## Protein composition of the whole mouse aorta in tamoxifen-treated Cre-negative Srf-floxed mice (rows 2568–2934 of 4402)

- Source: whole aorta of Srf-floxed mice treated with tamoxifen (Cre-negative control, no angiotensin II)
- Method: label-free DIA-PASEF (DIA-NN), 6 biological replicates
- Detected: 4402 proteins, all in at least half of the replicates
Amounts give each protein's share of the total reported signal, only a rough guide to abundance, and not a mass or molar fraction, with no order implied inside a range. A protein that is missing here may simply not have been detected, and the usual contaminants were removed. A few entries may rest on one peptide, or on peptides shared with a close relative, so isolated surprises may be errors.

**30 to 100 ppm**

| Symbol | Name |
| --- | --- |
| Acaca | Acetyl-CoA carboxylase 1 |
| Actl6a | Actin-like protein 6A |
| Adamtsl4 | ADAMTS-like protein 4 |
| Adgrg5 | Adhesion G-protein coupled receptor G5 |
| Adprs | ADP-ribosylhydrolase ARH3 |
| Akt1 | RAC-alpha serine/threonine-protein kinase |
| Aldh1l1 | Cytosolic 10-formyltetrahydrofolate dehydrogenase |
| Ank2 | Ankyrin-2 |
| Ap3d1 | AP-3 complex subunit delta-1 |
| Araf | Serine/threonine-protein kinase A-Raf |
| Arfgap2 | ADP-ribosylation factor GTPase-activating protein 2 |
| Arhgef10l | Rho guanine nucleotide exchange factor 10-like protein |
| Arhgef7 | Rho guanine nucleotide exchange factor 7 |
| Arsb | Arylsulfatase B |
| Art4 | Ecto-ADP-ribosyltransferase 4 |
| Asap1 | Arf-GAP with SH3 domain, ANK repeat and PH domain-containing protein 1 |
| Atg5 | Autophagy protein 5 |
| Atp6v1d | V-type proton ATPase subunit D |
| Bag1 | BAG family molecular chaperone regulator 1 |
| Bag5 | BAG family molecular chaperone regulator 5 |
| Bod1 | Biorientation of chromosomes in cell division protein 1 |
| Btd | Biotinidase |
| C1qtnf7 | Complement C1q tumor necrosis factor-related protein 7 |
| C2 | Complement C2 |
| Ca1 | Carbonic anhydrase 1 |
| Ccdc47 | PAT complex subunit CCDC47 |
| Ccdc9 | Coiled-coil domain-containing protein 9 |
| Cd44 | CD44 antigen |
| Cdc16 | Cell division cycle protein 16 homolog |
| Cdh5 | Cadherin-5 |
| Cdkl5 | Cyclin-dependent kinase-like 5 |
| Cenpv | Centromere protein V |
| Cept1 | Choline/ethanolaminephosphotransferase 1 |
| Chkb | Choline/ethanolamine kinase |
| Chordc1 | Cysteine and histidine-rich domain-containing protein 1 |
| Chp1 | Calcineurin B homologous protein 1 |
| Ckap5 | Cytoskeleton-associated protein 5 |
| Clcc1 | Chloride channel CLIC-like protein 1 |
| Clp1 | Polyribonucleotide 5'-hydroxyl-kinase Clp1 |
| Clpx | ATP-dependent clpX-like chaperone, mitochondrial |
| Clybl | Citramalyl-CoA lyase, mitochondrial |
| Cmtr1 | Cap-specific mRNA (nucleoside-2'-O-)-methyltransferase 1 |
| Coasy | Bifunctional coenzyme A synthase |
| Cog6 | Conserved oligomeric Golgi complex subunit 6 |
| Col5a2 | Collagen alpha-2(V) chain |
| Commd7 | COMM domain-containing protein 7 |
| Commd9 | COMM domain-containing protein 9 |
| Cops5 | COP9 signalosome complex subunit 5 |
| Copz1 | Coatomer subunit zeta-1 |
| Cox20 | Cytochrome c oxidase assembly protein COX20, mitochondrial |
| Cpe | Carboxypeptidase E |
| Cpxm1 | Probable carboxypeptidase X1 |
| Cuedc1 | CUE domain-containing protein 1 |
| Cul4a | Cullin-4A |
| Cutc | Copper homeostasis protein cutC homolog |
| Cux1 | Homeobox protein cut-like 1 |
| Cybc1 | Cytochrome b-245 chaperone 1 |
| Cyp1b1 | Cytochrome P450 1B1 |
| Cyth3 | Cytohesin-3 |
| Dab2 | Disabled homolog 2 |
| Dctn6 | Dynactin subunit 6 |
| Ddx42 | ATP-dependent RNA helicase DDX42 |
| Ddx46 | Probable ATP-dependent RNA helicase DDX46 |
| Derl1 | Derlin-1 |
| Dlgap4 | Disks large-associated protein 4 |
| Dnajb6 | DnaJ homolog subfamily B member 6 |
| Dnajc13 | Isoform of D4AFX7, DnaJ heat shock protein family (Hsp40) member C13 |
| Dnajc8 | DnaJ homolog subfamily C member 8 |
| Dock1 | Dedicator of cytokinesis protein 1 |
| Dtd1 | D-aminoacyl-tRNA deacylase 1 |
| Dtnb | Dystrobrevin beta |
| Dynlt3 | Dynein light chain Tctex-type 3 |
| Echdc1 | Ethylmalonyl-CoA decarboxylase |
| Eef2k | Eukaryotic elongation factor 2 kinase |
| Egfr | Epidermal growth factor receptor |
| Ehd3 | EH domain-containing protein 3 |
| Eif2b2 | Translation initiation factor eIF2B subunit beta |
| Eif2b5 | Translation initiation factor eIF2B subunit epsilon |
| Eif4h | Eukaryotic translation initiation factor 4H |
| Eif5b | Eukaryotic translation initiation factor 5B |
| Emc1 | ER membrane protein complex subunit 1 |
| Epm2aip1 | EPM2A-interacting protein 1 |
| Exoc5 | Exocyst complex component 5 |
| Exosc7 | Exosome complex exonuclease RRP42 |
| Exosc9 | Exosome complex component RRP45 |
| F9 | Coagulation factor IX |
| Fam98a | Protein FAM98A |
| Fbxo6 | F-box only protein 6 |
| Fis1 | Mitochondrial fission 1 protein |
| Fkbp8 | Peptidyl-prolyl cis-trans isomerase FKBP8 |
| Fundc2 | FUN14 domain-containing protein 2 |
| Gas6 | Growth arrest-specific protein 6 |
| Gbp2 | Guanylate-binding protein 2 |
| Gclm | Glutamate--cysteine ligase regulatory subunit |
| Get4 | Golgi to ER traffic protein 4 homolog |
| Gfm1 | Elongation factor G, mitochondrial |
| Gfpt1 | Glutamine--fructose-6-phosphate aminotransferase [isomerizing] 1 |
| Gja4 | Gap junction alpha-4 protein |
| Glul | Glutamine synthetase |
| Gmfb | Glia maturation factor beta |
| Gmppa | Mannose-1-phosphate guanylyltransferase regulatory subunit alpha |
| Grk6 | G protein-coupled receptor kinase 6 |
| Gsdmd | Gasdermin-D |
| Gxylt2 | Glucoside xylosyltransferase 2 |
| H2-Ab1 | H-2 class II histocompatibility antigen, A-F beta chain |
| Hebp1 | Heme-binding protein 1 |
| Hectd3 | E3 ubiquitin-protein ligase HECTD3 |
| Hikeshi | Protein Hikeshi |
| Hint2 | Adenosine 5'-monophosphoramidase HINT2 |
| Hmox2 | Heme oxygenase 2 |
| Hsdl1 | Inactive hydroxysteroid dehydrogenase-like protein 1 |
| Hspb8 | Heat shock protein beta-8 |
| Htra2 | Serine protease HTRA2, mitochondrial |
| Icam2 | Intercellular adhesion molecule 2 |
| Igf1r | Insulin-like growth factor 1 receptor |
| Ighg3 | Isoform of A0A1Y7VJN6, Immunoglobulin heavy constant gamma 3 |
| Igsf8 | Immunoglobulin superfamily member 8 |
| Ipo5 | Importin-5 |
| Isoc1 | Isochorismatase domain-containing protein 1 |
| Itgbl1 | Integrin beta-like protein 1 |
| Itih5 | Inter-alpha-trypsin inhibitor heavy chain H5 |
| Jak1 | Tyrosine-protein kinase JAK1 |
| Kif13b | Kinesin family member 13B |
| Kpna6/Kpna1 | Importin subunit alpha-7 |
| Lage3 | EKC/KEOPS complex subunit Lage3 |
| Lamtor2 | Ragulator complex protein LAMTOR2 |
| Lbr | Delta(14)-sterol reductase LBR |
| Loxl2 | Lysyl oxidase homolog 2 |
| Lrrc57 | Leucine-rich repeat-containing protein 57 |
| Lrrfip2 | Leucine-rich repeat flightless-interacting protein 2 |
| Lsm14a | Protein LSM14 homolog A |
| Ltbp3 | Latent-transforming growth factor beta-binding protein 3 |
| Luzp1 | Leucine zipper protein 1 |
| Lyve1 | Lymphatic vessel endothelial hyaluronic acid receptor 1 |
| Lyz2 | Lysozyme C-2 |
| Maged2 | MAGE family member D2 |
| Mapkapk5 | MAP kinase-activated protein kinase 5 |
| Mbl1 | Mannose-binding protein A |
| Med14 | Mediator of RNA polymerase II transcription subunit 14 |
| Mkrn2 | E3 ubiquitin-protein ligase makorin-2 |
| Mlf2 | Myeloid leukemia factor 2 |
| Mmgt1 | ER membrane protein complex subunit 5 |
| Mmp3 | Stromelysin-1 |
| Mmut | Methylmalonyl-CoA mutase, mitochondrial |
| Mob2 | MOB kinase activator 2 |
| Mrpl39 | Large ribosomal subunit protein mL39 |
| Mrrf | Ribosome-recycling factor, mitochondrial |
| Mta2 | Metastasis-associated protein MTA2 |
| Mtmr9 | Myotubularin-related protein 9 |
| Myg1 | MYG1 exonuclease |
| Myh6 | Myosin-6 |
| Myo18a | Unconventional myosin-XVIIIa |
| Myo1h | Unconventional myosin-Ih |
| Myo6 | Unconventional myosin-VI |
| Nck2 | Cytoplasmic protein NCK2 |
| Ndufa8 | NADH dehydrogenase [ubiquinone] 1 alpha subcomplex subunit 8 |
| Nherf1 | Na(+)/H(+) exchange regulatory cofactor NHE-RF1 |
| Nr3c1 | Glucocorticoid receptor |
| Ntpcr | Cancer-related nucleoside-triphosphatase homolog |
| Nudt2 | Bis(5'-nucleosyl)-tetraphosphatase [asymmetrical] |
| Numb | Protein numb homolog |
| Nup153 | Nuclear pore complex protein Nup153 |
| Odf2l | Protein BCAP |
| Osbp | Oxysterol-binding protein 1 |
| Oxsm | 3-oxoacyl-[acyl-carrier-protein] synthase, mitochondrial |
| P4ha2 | Prolyl 4-hydroxylase subunit alpha-2 |
| Paip2b/Paip2 | Polyadenylate-binding protein-interacting protein 2B |
| Pals2 | Protein PALS2 |
| Pamr1 | Inactive serine protease PAMR1 |
| Pbdc1 | Protein PBDC1 |
| Pcyt2 | Ethanolamine-phosphate cytidylyltransferase |
| Pdcd4 | Programmed cell death protein 4 |
| Pex5 | Peroxisomal targeting signal 1 receptor |
| Pgghg | Protein-glucosylgalactosylhydroxylysine glucosidase |
| Pigs | GPI-anchor transamidase component PIGS |
| Pkn2 | Serine/threonine-protein kinase N2 |
| Plcb1 | 1-phosphatidylinositol 4,5-bisphosphate phosphodiesterase beta-1 |
| Plcg2 | 1-phosphatidylinositol 4,5-bisphosphate phosphodiesterase gamma-2 |
| Pld4 | 5'-3' exonuclease PLD4 |
| Plin1 | Perilipin-1 |
| Plpp3 | Phospholipid phosphatase 3 |
| Pmpcb | Mitochondrial-processing peptidase subunit beta |
| Polr2a | DNA-directed RNA polymerase II subunit RPB1 |
| Ppfia1 | Ppfia1 protein |
| Ppip5k1 | Inositol hexakisphosphate and diphosphoinositol-pentakisphosphate kinase 1 |
| Ppp1r9b | Neurabin-2 |
| Ppp2r5a | Serine/threonine-protein phosphatase 2A 56 kDa regulatory subunit alpha isoform |
| Prkca | Protein kinase C alpha type |
| Prkra | Interferon-inducible double-stranded RNA-dependent protein kinase activator A |
| Prmt1 | Protein arginine N-methyltransferase 1 |
| Prpf3 | U4/U6 small nuclear ribonucleoprotein Prp3 |
| Prph | Peripherin |
| Prrx2 | Paired mesoderm homeobox protein 2 |
| Psmb7 | Proteasome subunit beta type-7 |
| Ptpn12 | Tyrosine-protein phosphatase non-receptor type 12 |
| Ptpn6 | Tyrosine-protein phosphatase non-receptor type 6 |
| Ptprz1 | Receptor-type tyrosine-protein phosphatase zeta |
| Pum1 | Pumilio homolog 1 |
| Pxdn | Peroxidasin homolog |
| Qki | KH domain-containing RNA-binding protein QKI |
| Qsox1 | Sulfhydryl oxidase 1 |
| Rab33b | Ras-related protein Rab-33B |
| Rabgap1 | Rab GTPase-activating protein 1 |
| Ranbp2 | E3 SUMO-protein ligase RanBP2 |
| Ranbp3 | Ran-binding protein 3 |
| Rarres2 | Retinoic acid receptor responder protein 2 |
| Rasgrp2 | RAS guanyl-releasing protein 2 |
| Rbbp4 | Histone-binding protein RBBP4 |
| Rbm17 | Splicing factor 45 |
| Rdh14 | Retinol dehydrogenase 14 |
| Relch | RAB11-binding protein RELCH |
| Rhbdf1 | Inactive rhomboid protein 1 |
| Rhog | Rho-related GTP-binding protein RhoG |
| Ric8a | Chaperone Ric-8A |
| Rimbp2 | RIMS-binding protein 2 |
| Ripor1 | Rho family-interacting cell polarization regulator 1 |
| Rmdn3 | Regulator of microtubule dynamics protein 3 |
| Rnf181 | E3 ubiquitin-protein ligase RNF181 |
| Rnf214 | RING finger protein 214 |
| Ror1 | Inactive tyrosine-protein kinase transmembrane receptor ROR1 |
| Rp2 | Protein XRP2 |
| Rufy1 | RUN and FYVE domain-containing protein 1 |
| Rusf1 | RUS family member 1 |
| Saa2 | Serum amyloid A-2 protein |
| Samd9l | Sterile alpha motif domain-containing protein 9-like |
| Sash1 | SAM and SH3 domain-containing protein 1 |
| Scamp3 | Secretory carrier-associated membrane protein 3 |
| Scamp4 | Secretory carrier-associated membrane protein 4 |
| Scara5 | Scavenger receptor class A member 5 |
| Scn7a | Sodium channel protein type 7 subunit alpha |
| Scrn1 | Secernin-1 |
| Sec16a | Protein transport protein Sec16A |
| Serping1 | Plasma protease C1 inhibitor |
| Setd3 | Actin-histidine N-methyltransferase |
| Setd7 | Histone-lysine N-methyltransferase SETD7 |
| Sfrp2 | Secreted frizzled-related protein 2 |
| Siglec1 | Sialoadhesin |
| Sirt2 | NAD-dependent protein deacetylase sirtuin-2 |
| Sirt5 | NAD-dependent protein deacylase sirtuin-5, mitochondrial |
| Skic3 | Superkiller complex protein 3 |
| Slc25a23 | Mitochondrial adenyl nucleotide antiporter SLC25A23 |
| Slf2 | SMC5-SMC6 complex localization factor protein 2 |
| Smad1/Smad5 | Mothers against decapentaplegic homolog 1 |
| Smap2 | Stromal membrane-associated protein 2 |
| Smu1 | WD40 repeat-containing protein SMU1 |
| Smyd5 | Protein-lysine N-trimethyltransferase SMYD5 |
| Sntg2 | Gamma-2-syntrophin |
| Snx4 | Sorting nexin-4 |
| Srp72 | Signal recognition particle subunit SRP72 |
| Ssr3 | Translocon-associated protein subunit gamma |
| Stat5b | Signal transducer and activator of transcription 5B |
| Stim1 | Stromal interaction molecule 1 |
| Stim2 | Stromal interaction molecule 2 |
| Strn4 | Striatin-4 |
| Tap2 | Antigen peptide transporter 2 |
| Tars2 | Threonine--tRNA ligase, mitochondrial |
| Tatdn1 | Deoxyribonuclease TATDN1 |
| Tax1bp3 | Tax1-binding protein 3 |
| Tbc1d15 | TBC1 domain family member 15 |
| Tbxa2r | Thromboxane A2 receptor |
| Tcea1 | Transcription elongation factor A protein 1 |
| Tfg | Isoform of Q9Z1A1, Trk-fused gene |
| Tgfbr1 | TGF-beta receptor type-1 |
| Thrap3 | Thyroid hormone receptor-associated protein 3 |
| Tjp1 | Tight junction protein 1 |
| Tom1 | Target of Myb1 membrane trafficking protein |
| Tomm22 | Mitochondrial import receptor subunit TOM22 homolog |
| Tpd52 | Tumor protein D52 |
| Tpp1 | Tripeptidyl-peptidase 1 |
| Trappc8 | Trafficking protein particle complex 8 |
| Triobp | TRIO and F-actin-binding protein |
| Tsg101 | Tumor susceptibility gene 101 protein |
| Ttc7b | Tetratricopeptide repeat protein 7B |
| Ubap2l | Ubiquitin-associated protein 2-like |
| Ube3a | Ubiquitin-protein ligase E3A |
| Ube4a | Ubiquitin conjugation factor E4 A |
| Ubxn6 | UBX domain-containing protein 6 |
| Upf2 | Regulator of nonsense transcripts 2 |
| Uqcc1 | Ubiquinol-cytochrome c reductase complex assembly factor 1 |
| Vps26c | Vacuolar protein sorting-associated protein 26C |
| Vps36 | Vacuolar protein-sorting-associated protein 36 |
| Vps45 | Vacuolar protein sorting-associated protein 45 |
| Wdr48 | WD repeat-containing protein 48 |
| Wdr5 | WD repeat-containing protein 5 |
| Wdr77 | Methylosome protein WDR77 |
| Wdr82 | WD repeat-containing protein 82 |
| Xrn2 | 5'-3' exoribonuclease 2 |
| Zbtb20 | Zinc finger and BTB domain-containing protein 20 |
| Zdhhc5 | Palmitoyltransferase ZDHHC5 |
| Zhx2 | Zinc fingers and homeoboxes protein 2 |
| Zw10 | Centromere/kinetochore protein zw10 homolog |

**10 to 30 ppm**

| Symbol | Name |
| --- | --- |
| Acsl5 | Long-chain-fatty-acid--CoA ligase 5 |
| Acss1 | Acetyl-coenzyme A synthetase 2-like, mitochondrial |
| Adarb1 | Double-stranded RNA-specific editase 1 |
| Afdn | Afadin |
| Agfg2 | Arf-GAP domain and FG repeat-containing protein 2 |
| Ano10 | Anoctamin-10 |
| Arhgap35 | Rho GTPase-activating protein 35 |
| Ash2l | Set1/Ash2 histone methyltransferase complex subunit ASH2 |
| Atp11b | Phospholipid-transporting ATPase IF |
| Bst2 | Bone marrow stromal antigen 2 |
| Cc2d1a | Coiled-coil and C2 domain-containing protein 1A |
| Ccdc90b | Coiled-coil domain-containing protein 90B, mitochondrial |
| Cdh6 | Cadherin-6 |
| Celf1 | CUGBP Elav-like family member 1 |
| Cpsf6 | Cleavage and polyadenylation specificity factor subunit 6 |
| Dcaf8 | DDB1- and CUL4-associated factor 8 |
| Dnajc7 | DnaJ homolog subfamily C member 7 |
| Dyrk1a | Dual specificity tyrosine-phosphorylation-regulated kinase 1A |
| Edc4 | Enhancer of mRNA-decapping protein 4 |
| Edf1 | Endothelial differentiation-related factor 1 |
| Enpp3 | Ectonucleotide pyrophosphatase/phosphodiesterase family member 3 |
| Exoc2 | Exocyst complex component 2 |
| Fcgr2 | Low affinity immunoglobulin gamma Fc region receptor II |
| Fetub | Fetuin-B |
| Filip1 | Filamin-A-interacting protein 1 |
| Fntb | Protein farnesyltransferase subunit beta |
| Fuom | Fucose mutarotase |
| Gmps | GMP synthase [glutamine-hydrolyzing] |
| Hamp2 | Hepcidin-2 |
| Hspbp1 | Hsp70-binding protein 1 |
| Ighv6-3 | Immunoglobulin heavy variable 6-3 |
| Kcnma1 | Calcium-activated potassium channel subunit alpha-1 |
| Kif13a | Kinesin-like protein KIF13A |
| Klc4 | Kinesin light chain 4 |
| Krt18 | Keratin, type I cytoskeletal 18 |
| Ly75 | Lymphocyte antigen 75 |
| Matn2 | Matrilin-2 |
| Metap1 | Methionine aminopeptidase 1 |
| Mmp2 | 72 kDa type IV collagenase |
| Mpc2 | Mitochondrial pyruvate carrier 2 |
| Mrpl37 | Large ribosomal subunit protein mL37 |
| Naaladl2 | N-acetylated alpha-linked acidic dipeptidase-like 2 |
| Ndufb10 | NADH dehydrogenase [ubiquinone] 1 beta subcomplex subunit 10 |
| Nkiras2 | NF-kappa-B inhibitor-interacting Ras-like protein 2 |
| Nudt9 | ADP-ribose pyrophosphatase, mitochondrial |
| Numbl | Numb-like protein |
| Ogt | UDP-N-acetylglucosamine--peptide N-acetylglucosaminyltransferase 110 kDa subunit |
| Peak1 | Inactive tyrosine-protein kinase PEAK1 |
| Pin1 | Peptidyl-prolyl cis-trans isomerase NIMA-interacting 1 |
| Plac9 | Placenta-specific protein 9 |
| Ppef1 | Serine/threonine-protein phosphatase with EF-hands 1 |
| Prxl2b | Prostamide/prostaglandin F synthase |
| Ptbp2 | Polypyrimidine tract-binding protein 2 |
| Ptges3l | Putative protein PTGES3L |
| Rab27b | Ras-related protein Rab-27B |
| Rab8b | Ras-related protein Rab-8B |
| Rapsn | 43 kDa receptor-associated protein of the synapse |
| Scai | Protein SCAI |
| Sdr39u1 | Epimerase family protein SDR39U1 |
| Sel1l | Protein sel-1 homolog 1 |
| Skic2 | Superkiller complex protein 2 |
| Smpd4 | Sphingomyelin phosphodiesterase 4 |
| Snf8 | Vacuolar-sorting protein SNF8 |
| Srpra | Signal recognition particle receptor subunit alpha |
| Ston1 | Stonin-1 |
| Svs3b | Seminal vesicle secretory protein 3B |
| Tmed5 | Transmembrane emp24 domain-containing protein 5 |
| Ttll12 | Tubulin--tyrosine ligase-like protein 12 |
| U2af2 | Splicing factor U2AF 65 kDa subunit |
| Uchl5 | Ubiquitin carboxyl-terminal hydrolase isozyme L5 |
| Wdr11 | WD repeat-containing protein 11 |
| Wdr37 | WD repeat-containing protein 37 |
| Ythdf1 | YTH domain-containing family protein 1 |
| Zc3h13 | Zinc finger CCCH domain-containing protein 13 |
| Zc3h18 | Zinc finger CCCH domain-containing protein 18 |
| Zhx3 | Zinc fingers and homeoboxes protein 3 |